**RPL12 (Large ribosomal subunit protein uL11) in Bos taurus**

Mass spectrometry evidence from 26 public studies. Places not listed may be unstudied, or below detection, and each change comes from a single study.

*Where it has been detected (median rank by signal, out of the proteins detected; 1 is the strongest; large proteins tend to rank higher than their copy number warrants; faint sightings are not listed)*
cumulus cells — rank 88 of 2100 (1 study)
granulosa cells — rank 150 of 4100 (1 study)
soft palate epithelial cells (Bos taurus with Foot-and-mouth disease virus) — rank 160 of 2400 (1 study)
MDBK cells (Bos taurus with Caprine alphaherpesvirus 1) — rank 220 of 3100 (1 study)
MDBK cells — rank 230 of 3100 (1 study)
myoblasts — rank 350 of 4800 (1 study)
blastocyst — rank 250 of 2300 (1 study)
endometrial epithelial cells — rank 230 of 1700 (1 study)
corpus luteum — rank 250 of 1700 (1 study)
peripheral blood lymphocytes — rank 320 of 1900 (1 study)
testis — rank 590 of 4400 (1 study)
submandibular gland — rank 590 of 3100 (1 study)
anterior pituitary — rank 720 of 3800 (1 study)
kidney — rank 970 of 5200 (1 study)
rumen epithelium — rank 760 of 3000 (1 study)
oocytes — rank 330 of 560 (1 study)
milk somatic cells — rank 580 of 1500 (1 study)
arcuate nucleus — rank 1300 of 4300 (1 study)
skeletal muscle — rank 610 of 940 (1 study)
embryo — rank 880 of 1700 (1 study)
8-12 cell embryo — rank 900 of 1600 (1 study)
4-6 cell embryo — rank 930 of 1600 (1 study)

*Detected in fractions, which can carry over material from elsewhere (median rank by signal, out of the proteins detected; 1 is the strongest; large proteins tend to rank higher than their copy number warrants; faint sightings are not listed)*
uterine fluid, extracellular vesicles — rank 200 of 1600 (2 studies, 110 to 300)
heart, mitochondria — rank 540 of 3500 (1 study)
rod outer segments, membranes — rank 560 of 2900 (1 study)
endometrium, decellularized extracellular matrix — rank 550 of 1900 (1 study)
oviduct, decellularized extracellular matrix — rank 740 of 2500 (1 study)

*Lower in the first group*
estrous cycle day 8-12 vs day 5-7, in corpus luteum of German Fleckvieh dairy cows: 1.8× (n=8)
pregnancy month >7 vs month 1-2, in corpus luteum of German Fleckvieh dairy cows: 1.5× (n=8)
conventional differentiation medium vs undifferentiated myoblasts in myoblast medium, in primary bovine myoblast lines derived from skeletal muscle and expanded in culture: 1.4× (n=2)

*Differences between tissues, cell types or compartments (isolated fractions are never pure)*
outer cortex region 1 vs outer cortex region 2, in insoluble fraction of lens cortex fiber cells from bovine lenses: 3× higher (n=4)
outer cortex region 2 vs inner cortex, in insoluble fraction of lens cortex fiber cells from bovine lenses: 3× higher (n=4)